## Pantothenate kinase 2, mitochondrial (PANK2) in Homo sapiens

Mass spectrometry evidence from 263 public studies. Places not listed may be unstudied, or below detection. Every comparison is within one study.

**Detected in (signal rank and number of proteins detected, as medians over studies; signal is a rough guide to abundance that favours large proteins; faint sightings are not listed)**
- tear fluid — no. 1200 of 3200 (2 studies, 120 to 2300)
- Hs 578T cells — no. 1800 of 5500 (1 study)
- blood — no. 1400 of 3400 (1 study)
- LGG275 astrocytoma cells — no. 1800 of 5300 (1 study)
- decidua — no. 1100 of 1900 (1 study)
- heart left ventricle — no. 1900 of 5500 (1 study)
- K029A cells — no. 2200 of 6300 (1 study)
- glioma stem cells — no. 2000 of 5300 (2 studies, 1700 to 2400)
- blood platelets — no. 1800 of 4100 (1 study)
- iPSC-derived retinal pigment epithelium — no. 2500 of 7600 (1 study)
- T2 cells — no. 2000 of 4700 (1 study)
- embryoid bodies — no. 2600 of 7200 (1 study)
- GAMG cells — no. 2600 of 7000 (2 studies, 2000 to 3300)
- NCI-H660 cells — no. 3100 of 9500 (1 study)
- hippocampus — no. 2100 of 4200 (3 studies, 550 to 2500)
- CA1 region of hippocampus — no. 2400 of 5300 (1 study)
- RKO cells — no. 2800 of 7000 (5 studies, 2200 to 3200)
- white matter — no. 2900 of 6900 (1 study)
- iPSC-derived neurons — no. 2800 of 6100 (2 studies, 2600 to 2900)
- perirhinal cortex — no. 2500 of 4900 (1 study)
- entorhinal cortex — no. 2500 of 4800 (1 study)
- prefrontal cortex — no. 3400 of 8500 (1 study)
- SCaBER cells — no. 2700 of 5400 (1 study)
- LX-2 cells — no. 3200 of 7300 (2 studies, 2700 to 3700)
- chronic lymphocytic leukemia cells — no. 2200 of 3400 (2 studies, 2100 to 2400)
- thoracic aorta — no. 3200 of 6800 (1 study)
- COR-L24 cells — no. 3600 of 8500 (1 study)
- MEL202 R625G-DEG cells — no. 3500 of 7900 (1 study)
- SCC61 cells — no. 2300 of 3300 (1 study)
- VCaP cells — no. 3400 of 7100 (1 study)
- memory T cells — no. 3000 of 5500 (1 study)
- lymphoma cell lines — no. 3900 of 9100 (1 study)
- urothelial cells — no. 3600 of 7500 (1 study)
- renal proximal tubular epithelial cells (Homo sapiens with BK polyomavirus) — no. 3600 of 7500 (1 study)
- breast tumor — no. 3400 of 6700 (1 study)
- urothelial tumoroids — no. 2600 of 3800 (1 study)
- SK-MEL-28 cells — no. 4400 of 11000 (1 study)
- substantia nigra — no. 3100 of 5200 (1 study)
- urothelial cells (Homo sapiens with BK polyomavirus) — no. 3700 of 7500 (1 study)
- MDA-MB-231 cells — no. 3400 of 6400 (12 studies, middle half 2800 to 4500)
- articular chondrocytes — no. 3600 of 7200 (1 study)
- cerebral cortex — no. 3400 of 6200 (2 studies, 3100 to 3700)
- iPSC-derived cortical neurons — no. 3000 of 4600 (1 study)
- renal proximal tubular epithelial cells — no. 3800 of 7500 (1 study)
- RC-K8 cells — no. 3900 of 7800 (1 study)
- Jurkat cells — no. 3900 of 7700 (5 studies, 3600 to 6200)
- HMC3 cells — no. 4000 of 8200 (1 study)
- HepG2 cells — no. 4000 of 7800 (11 studies, middle half 3400 to 5200)
- patient-derived tumoroids — no. 3700 of 6600 (1 study)
- H1299 cells — no. 3900 of 7500 (2 studies, 3400 to 4400)
- LNCaP cells — no. 3600 of 6400 (4 studies, 3200 to 4200)
- placenta barrier model — no. 3800 of 7000 (1 study)
- U937 cells — no. 3600 of 6400 (1 study)
- dentate gyrus — no. 3200 of 4900 (1 study)
- HT-29 cells — no. 4400 of 9100 (3 studies, 4400 to 5600)
- THP-1 cells — no. 3600 of 5900 (1 study)
- HBEC3-KT cells — no. 3200 of 4600 (1 study)
- peripheral blood mononuclear cells — no. 3600 of 5900 (3 studies, 2300 to 3900)
- naive T cells — no. 3500 of 5400 (1 study)
- SNU-423 cells — no. 3800 of 6600 (1 study)
- temporal cortex — no. 3500 of 5300 (1 study)
- A549 cells (Homo sapiens with Simian adenovirus Y25 with Severe acute respiratory syndrome coronavirus 2) — no. 3800 of 6400 (1 study)
- blastocyst — no. 3600 of 5800 (1 study)
- foreskin fibroblasts — no. 4100 of 7200 (1 study)
- QBI-293 cells — no. 4000 of 7000 (1 study)
- HEK293 cells — no. 4100 of 7400 (12 studies, middle half 3700 to 4800)
- blood neutrophils — no. 3400 of 5000 (1 study)
- HaCaT cells — no. 4400 of 8400 (1 study)
- MIA PaCa-2 cells — no. 3900 of 6500 (4 studies, 3300 to 4400)
- AML cells — no. 3900 of 6600 (1 study)
- U2OS cells — no. 4100 of 7400 (3 studies, 3300 to 5000)
- H441 cells — no. 4200 of 7600 (1 study)
- U1 cells (Homo sapiens with Human immunodeficiency virus 1) — no. 3900 of 6400 (1 study)
- SEM cells — no. 4400 of 8100 (1 study)
- EA.hy926 cells — no. 4300 of 7900 (2 studies, 4200 to 4400)
- BT-474 cells — no. 3700 of 5800 (4 studies, 3000 to 5800)
- MOLT-4 cells — no. 3600 of 5600 (2 studies, 3400 to 3900)
- MDA-MB-468 cells — no. 4600 of 8800 (2 studies, 3900 to 5300)
- sperm — no. 3400 of 5000 (3 studies, 2300 to 4500)
- A549 cells (Homo sapiens with Influenza A virus) — no. 4600 of 8800 (2 studies, 4500 to 4700)
- PC-3 cells — no. 4300 of 7500 (3 studies, 3900 to 4300)
- Calu-3 cells (Homo sapiens with Severe acute respiratory syndrome coronavirus 2) — no. 4300 of 7400 (1 study)
- CD4+ CAR-T cells — no. 3600 of 5100 (1 study)
- trophectoderm-like cells — no. 4600 of 8600 (1 study)
- pelvis — no. 3700 of 5400 (1 study)
- KM12C cells — no. 4100 of 6800 (1 study)
- A375 cells — no. 4500 of 8000 (4 studies, 1600 to 5000)
- retinal pigment epithelium — no. 4200 of 7100 (1 study)
- SK-MEL-2 cells — no. 4100 of 6600 (1 study)
- A549 cells — no. 4300 of 7200 (11 studies, middle half 3800 to 4900)
- induced pluripotent stem cells — no. 4500 of 7800 (6 studies, 2700 to 5400)
- colon cancer cells — no. 4000 of 6100 (1 study)
- CD8+ CAR-T cells — no. 4100 of 6400 (1 study)
- medulloblastoma — no. 4600 of 8200 (1 study)
- T-ALL cells — no. 4400 of 7500 (1 study)
- HCT116 cells — no. 4400 of 7400 (7 studies, 3600 to 6100)
- GSC456 glioblastoma stem cells — no. 4300 of 7000 (1 study)
- medulloblastoma tumor — no. 4700 of 8300 (1 study)
- WM239A cells — no. 4300 of 7200 (1 study)
- HEK293T cells — no. 4400 of 7300 (14 studies, middle half 3500 to 4700)
- iPSC-derived microglia — no. 4200 of 6700 (2 studies, 4100 to 4400)
- NALM-6 cells — no. 4700 of 8100 (1 study)
- MM.1S cells — no. 4700 of 8300 (1 study)
- JJN-3 cells — no. 4800 of 8400 (1 study)
- A2780 cells — no. 4400 of 7300 (1 study)
- PANC-1 cells — no. 4800 of 8600 (1 study)
- HMy2.C1R cells — no. 4600 of 7700 (1 study)
- SW620 cells — no. 4500 of 7300 (2 studies, 3800 to 5100)
- HL-60 cells — no. 4000 of 5900 (1 study)
- BT-20 cells — no. 4800 of 8100 (1 study)
- cultured breast cell line — no. 4400 of 6900 (1 study)
- SW1990 cells — no. 4400 of 7000 (1 study)
- lung — no. 5300 of 9800 (2 studies, 4900 to 5600)
- hippocampal graft (Homo sapiens with Mus musculus) — no. 4700 of 7600 (1 study)
- liver — no. 4500 of 7000 (2 studies, 4100 to 4900)
- melanoma — no. 4600 of 7300 (1 study)
- microglia — no. 4600 of 7200 (1 study)
- 1321N1 cells — no. 5600 of 11000 (1 study)
- A549-hACE2 cells (Homo sapiens with Severe acute respiratory syndrome coronavirus 2) — no. 4500 of 6700 (1 study)
- prostate cancer cells — no. 5400 of 9600 (1 study)
- K562 cells — no. 4900 of 7900 (6 studies, 3100 to 5700)
- SW480 cells — no. 4900 of 7900 (5 studies, 3900 to 5700)
- KM12SM cells — no. 4500 of 6700 (1 study)
- A549-hACE2 cells — no. 4500 of 6700 (1 study)
- SH-SY5Y cells — no. 5100 of 8400 (4 studies, 4400 to 6600)
- OVCAR-8 cells — no. 4500 of 6600 (1 study)
- HAP1 cells — no. 4700 of 7100 (5 studies, 4100 to 5100)
- iPSC-derived macrophages — no. 4700 of 7200 (2 studies, 3600 to 5900)
- cerebral organoids — no. 4600 of 6800 (3 studies, 3900 to 4700)
- neural progenitor cells — no. 4800 of 7500 (2 studies, 4700 to 4900)
- MelJuSo cells — no. 4600 of 6700 (1 study)
- MCF7 cells — no. 5100 of 8300 (5 studies, 2200 to 5900)
- Huh7 cells — no. 5600 of 9800 (3 studies, 4800 to 6200)
- PSN1 cells — no. 5300 of 8900 (1 study)
- kidney tubular epithelial cells — no. 5400 of 9200 (1 study)
- IMR-90 cells — no. 5100 of 8100 (1 study)
- SW1463 cells — no. 5300 of 8600 (1 study)
- Flp-In 293 cells — no. 5000 of 7700 (1 study)
- T-REx-293 cells — no. 5400 of 8900 (1 study)
- iPSC-derived cardiomyocytes — no. 5300 of 8600 (2 studies, 3200 to 7500)
- NB1 cells — no. 5300 of 8300 (2 studies, 4300 to 6200)
- lentoid bodies — no. 5400 of 8700 (1 study)
- BT-549 cells — no. 5000 of 7500 (1 study)
- neural stem cells — no. 5300 of 8400 (2 studies, 4000 to 6700)
- NCI-H929 cells — no. 5400 of 8500 (1 study)
- BE(2)-C cells — no. 5100 of 7400 (1 study)
- LS1034 cells — no. 5300 of 7900 (1 study)
- colorectal tumor — no. 5400 of 8000 (2 studies, 4200 to 6500)
- cholangiocytes — no. 5200 of 7500 (1 study)
- OCI-Ly1 cells — no. 5400 of 7900 (1 study)
- Merkel cell carcinoma xenograft tumor (Homo sapiens with Mus musculus) — no. 6300 of 11000 (1 study)
- Flp-In T-REx 293 cells — no. 5700 of 8300 (1 study)
- LP-1 cells — no. 5700 of 8100 (1 study)
- ovarian tumor — no. 6200 of 8900 (1 study)
- SNU-C5 cells (Homo sapiens with Escherichia coli) — no. 6400 of 9100 (1 study)

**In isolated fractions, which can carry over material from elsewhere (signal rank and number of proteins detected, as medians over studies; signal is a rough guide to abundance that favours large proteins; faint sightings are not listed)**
- HEK293F cells, cytoplasm — no. 1500 of 5700 (1 study)

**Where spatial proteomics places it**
- cytosol — U2OS cells, NCI-H1975 cells, NCI-H2009 cells, Flp-In 293 cells, HEK293 cells, CFBE41o- cells

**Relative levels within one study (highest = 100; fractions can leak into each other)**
- thyroid cancer cells 100, pleura cancer cell lines 69, skin cancer cell lines 53, soft tissue cancer cell lines 47, down to endometrium cancer cell lines 28
- HCC1187 cells 100, HCC1937 cells 92, BT-549 cells 65, HCC1569 cells 63, down to LCC2 cells 37
- HCC38 cells 100, BT-20 cells 76, SUM149PT cells 68, MDA-MB-157 cells 63, down to MCF7 cells 32
- SUM185PE cells 100, HCC1937 cells 86, HCC2157 cells 79, BT-549 cells 73, down to HCC1599 cells 40
- RKO cells 100, induced pluripotent stem cells 87, HT-29 cells 44
- SK-MEL-3 cells 100, G-361 cells 56, SH-4 cells 51, RPMI-7951 cells 49, down to SK-MEL-1 cells 24
- COR-L24 cells 100, TT cells 20, KYSE-270 cells 12, SU.86.86 cells 2

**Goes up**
- osteogenic induction for 14 days vs growth medium (day 0), control shRNA cells — human ASC/TERT1 adipose-derived mesenchymal stem cells carrying a control shRNA vector — 2.2x (n=3)
- SARS-CoV-2 infection (24 h) vs mock — human Calu-3 cells — 1.3x (n=3)
- 30 days of differentiation vs undifferentiated stem cells — human neocortex-derived neuroepithelial stem cell cultures — 2.4x (n=3)
- 90 days of differentiation vs undifferentiated stem cells — human neocortex-derived neuroepithelial stem cell cultures — 3.3x (n=3)
- 120 days of differentiation vs undifferentiated stem cells — human neocortex-derived neuroepithelial stem cell cultures — 2.2x (n=2)
- MG132 vs DMSO in cysteine-free medium — human HEK293T cells — 2x (n=4)
- Inflachromene (5 days) vs untreated — proliferative early-passage human IMR90 lung fibroblasts — 1.6x (n=3)
- day 8 vs day 0 of neuronal differentiation — H9 human embryonic stem cells differentiating into induced neurons by NGN2 induction — 1.5x (n=2)
- day 10 vs day 0 of neuronal differentiation — H9 human embryonic stem cells differentiating into induced neurons by NGN2 induction — 1.3x (n=2)
- day 12 vs day 0 of neuronal differentiation — H9 human embryonic stem cells differentiating into induced neurons by NGN2 induction — 1.5x (n=2)
- imatinib-resistant ImR vs parental K562, both drug-free — human K562 chronic myeloid leukemia cells and their imatinib-resistant derivative ImR — 1.3x (n=4)
- ONECUT2 induction with doxycycline vs uninduced — human NCI-H510 small cell lung cancer cells with doxycycline-inducible ONECUT2 — 2x (n=4)
- day 18 vs day 0 of neuronal induction, 3D culture — human ReNcell neural stem cells differentiated into neurons — 1.3x (n=2)

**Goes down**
- ITM2B knockdown vs control — migrasomes purified from human 786-O renal carcinoma cells — 1.5x (n=3)
- EBV infection (4 days) vs uninfected — primary B cells isolated from human peripheral blood and cultured — 1.6x (n=3)
- EBV infection (7 days) vs uninfected — primary B cells isolated from human peripheral blood and cultured — 2x (n=3)
- EBV infection (14 days) vs uninfected — primary B cells isolated from human peripheral blood and cultured — 1.6x (n=3)
- doxycycline-induced EWSR1-FLI1 knockdown vs untreated — human EW-1 Ewing sarcoma cells with doxycycline-inducible EWSR1-FLI1 shRNA — 1.8x (n=3)
- COX6B1 knockout vs wild type — human HEK293 cells — 2x (n=3)
- cPDS vs untreated — human HEK293T cells — 1.9x (n=5)
- DMAC1 knockout vs wild type — human HEK293T cells — 1.8x (n=3)
- day 60 vs day 5 of maturation, cTnC D65A mutant — human iPSC-derived cardiomyocytes — 2x (n=3)
- day 4 of differentiation vs day 0 iPSCs — human Ff-I01 iPSCs differentiated into hepatocyte-like cells in 2D culture — 1.6x (n=2)
- day 7 of differentiation vs day 0 iPSCs — human Ff-I01 iPSCs differentiated into hepatocyte-like cells in 2D culture — 2.1x (n=3)
- day 9 of differentiation vs day 0 iPSCs — human Ff-I01 iPSCs differentiated into hepatocyte-like cells in 2D culture — 2.1x (n=3)
- day 11 of differentiation vs day 0 iPSCs — human Ff-I01 iPSCs differentiated into hepatocyte-like cells in 2D culture — 1.9x (n=3); this study has 3 more such comparisons
- 100 nM crenolanib vs DMSO control — human MOLM-14 acute myeloid leukemia cells — 1.5x (n=3)
- 10 µM TBBPA vs DMSO (8 days) — in vitro differentiated human SGBS adipocytes — 2.3x (n=4)
- 10 µM TCBPA vs DMSO (8 days) — in vitro differentiated human SGBS adipocytes — 1.9x (n=4)
- Sertoli cell only syndrome vs obstructive azoospermia with normal spermatogenesis — formalin-fixed paraffin-embedded testis biopsies from men with azoospermia — 3.5x (n=9)

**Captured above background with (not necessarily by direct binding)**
- PLK1-3HA pull-down vs control pull-down — anti-HA pull-downs from human cultured cells arrested in mitosis with nocodazole and treated with BI-2536 — quantified only in PLK1-3HA (n=6)

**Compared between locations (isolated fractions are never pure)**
- nucleus vs cytosol, resting cells — Homo sapiens CD4+ T cells — 5.9x lower (n=3)
- membrane/organelle fraction vs cytosol, resting cells — Homo sapiens CD4+ T cells — 3.5x lower (n=3)
- fibroblasts vs iPSCs — Homo sapiens — 1.7x lower (n=3)
- nuclear fraction vs cytoplasmic fraction — Homo sapiens HEK293F cells — quantified only in cytoplasm input (n=4)
- HLE cells vs PH5CH hepatocytes — Homo sapiens — 1.8x higher (n=3)
- HT-29 cells vs iPSCs — Homo sapiens — 1.9x lower (n=3)
- CD44-negative GLAST-negative oligodendrocyte-like cells vs CD44-positive GLAST-positive astrocyte-like cells — sorted cells of the IDH1-mutant astrocytoma-derived line LGG275 after growth factor withdrawal — 1.5x lower (n=3)

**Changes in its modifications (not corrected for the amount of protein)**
- S143 phosphorylation (Q9BZ23): 10% serum (10 min) vs untreated — human ML-1 cells — 110x higher (n=4)
- S168 phosphorylation (Q9BZ23): CRP-XL (10 µg/ml, 5 min) vs resting — washed blood platelets from healthy adult volunteers — 1.4x higher (n=5)
- S168 phosphorylation (Q9BZ23): okadaic acid vs untreated — human retinal pigment epithelial cells — 1.3x lower (n=3)
- S168 phosphorylation (Q9BZ23): DYRK1B-SFB overexpression (doxycycline, 36 h) vs DYRK1B control line — human RPE1 epithelial cells — 2.8x higher (n=2)
- S168 phosphorylation (Q9BZ23): DYRK1A(WT)-SFB overexpression vs parental — human RPE-1 retinal pigment epithelial cells — 1.4x lower (n=4)
- S168 phosphorylation (Q9BZ23): kinase-dead DYRK1A(K188R)-SFB vs wild-type DYRK1A-SFB overexpression — human RPE-1 retinal pigment epithelial cells — 1.3x higher (n=4)
- S168 phosphorylation (Q9BZ23): SCF (8 min) vs untreated — human skin-derived mast cells cultured from skin — 2.9x higher (n=3)
- S168 phosphorylation (Q9BZ23): SCF (8 min) vs untreated — human skin-derived mast cells cultured from foreskin tissue — 2.9x higher (n=3)
- S168 phosphorylation (Q9BZ23): 1 µM L41 (72 h) vs untreated — human U251 glioblastoma cells — 3x higher (n=4)
- S168 phosphorylation (Q9BZ23): 1 µM ALGERNON (72 h) vs untreated — human U251 glioblastoma cells — 3.3x higher (n=4)
- S169 phosphorylation (Q9BZ23): 10% serum (10 min) vs untreated — human HepG2 cells — 1.8x higher (n=4)
- S169 phosphorylation (Q9BZ23): 2 µM rosiglitazone vs solvent control — differentiated human SGBS adipocytes at day 12 — 1.6x higher (n=4)
- S169 phosphorylation (Q9BZ23): differentiated adipocytes (solvent) vs preadipocytes — differentiated human SGBS adipocytes at day 12 vs human SGBS preadipocytes — 1.9x higher (n=4)
- S169 phosphorylation (Q9BZ23): SCF (8 min) vs untreated — human skin-derived mast cells cultured from skin — 2.7x higher (n=3)
- S169 phosphorylation (Q9BZ23): SCF (30 min) vs untreated — human skin-derived mast cells cultured from skin — 3.2x higher (n=3)
- S169 phosphorylation (Q9BZ23): SCF (8 min) vs untreated — human skin-derived mast cells cultured from foreskin tissue — 2.7x higher (n=3)
- S169 phosphorylation (Q9BZ23): SCF (30 min) vs untreated — human skin-derived mast cells cultured from foreskin tissue — 3.2x higher (n=3)
- S169 phosphorylation (Q9BZ23): 4 days vs 0 min of differentiation — human pluripotent stem cells differentiating into cerebral organoids — 1.5x higher (n=4)
- S169 phosphorylation (Q9BZ23): 8 days vs 0 min of differentiation — human pluripotent stem cells differentiating into cerebral organoids — 2x higher (n=4)
- S189 phosphorylation (Q9BZ23): CRP-XL (10 µg/ml, 5 min) vs resting — washed blood platelets from healthy adult volunteers — 1.9x higher (n=5)
- S189 phosphorylation (Q9BZ23): bFGF (50 ng/ml, 5 min) vs PBS, both with DMSO pretreatment — human D425 medulloblastoma cells — 1.3x higher (n=3)
- S189 phosphorylation (Q9BZ23): bFGF (50 ng/ml, 5 min) vs PBS, both with Prostetin pretreatment — human D425 medulloblastoma cells — 1.3x higher (n=3)
- S189 phosphorylation (Q9BZ23): 10% serum (10 min) vs untreated — human DLD-1 cells — 2x higher (n=4)
- S189 phosphorylation (Q9BZ23): MRTX1257 (24 h) vs DMSO — human NCI-H358 lung cancer cells — 1.6x lower (n=4)
- S189 phosphorylation (Q9BZ23): 10% serum (10 min) vs untreated — human HaCaT cells — 2.1x higher (n=4)
- S189 phosphorylation (Q9BZ23): 10% serum (10 min) vs untreated — human HepG2 cells — 1.7x higher (n=4)
- S189 phosphorylation (Q9BZ23): cisplatin for 24 h vs untreated, V5 control cells — human OVCAR5 ovarian cancer cells — 1.9x lower (n=4)
- S189 phosphorylation (Q9BZ23): cisplatin for 24 h vs untreated, V5-CT45 cells — human OVCAR5 ovarian cancer cells — 2.5x lower (n=4)
- S189 phosphorylation (Q9BZ23): USP7 inhibitor (2 h) vs untreated — human retinal pigment epithelial cells — 1.4x higher (n=3)
- S189 phosphorylation (Q9BZ23): insulin (10 nM, 15 min) vs unstimulated — human SH-SY5Y neuroblastoma cells, serum-starved for 4 h — 2.8x higher (n=5)
- S189 phosphorylation (Q9BZ23): IGF-1 (10 nM, 15 min) vs unstimulated — human SH-SY5Y neuroblastoma cells, serum-starved for 4 h — 2.8x higher (n=6)
- S189 phosphorylation (Q9BZ23): 1Ins analog (10 nM, 15 min) vs unstimulated — human SH-SY5Y neuroblastoma cells, serum-starved for 4 h — 2.6x higher (n=6)
- S189 phosphorylation (Q9BZ23): SCF (8 min) vs untreated — human skin-derived mast cells cultured from skin — 1.8x higher (n=3)
- S189 phosphorylation (Q9BZ23): SCF (30 min) vs untreated — human skin-derived mast cells cultured from skin — 1.7x higher (n=3)
- S189 phosphorylation (Q9BZ23): SCF (8 min) vs untreated — human skin-derived mast cells cultured from foreskin tissue — 1.8x higher (n=3)
- S189 phosphorylation (Q9BZ23): SCF (30 min) vs untreated — human skin-derived mast cells cultured from foreskin tissue — 1.7x higher (n=3)
- S189 phosphorylation (Q9BZ23): 8 days vs 0 min of differentiation — human pluripotent stem cells differentiating into cerebral organoids — 2x higher (n=4)
- S203 phosphorylation (Q9BZ23): 30 min anti-IgM stimulation vs unstimulated, both with DMSO solvent — human BL-2 Burkitt lymphoma cells — 2.2x higher (n=2)
- T182 phosphorylation (Q9BZ23): 2 µM rosiglitazone vs solvent control — differentiated human SGBS adipocytes at day 12 — 2.1x higher (n=4)
- Y190 phosphorylation (Q9BZ23): CRP-XL (10 µg/ml, 5 min) vs resting — washed blood platelets from healthy adult volunteers — 2.6x higher (n=5)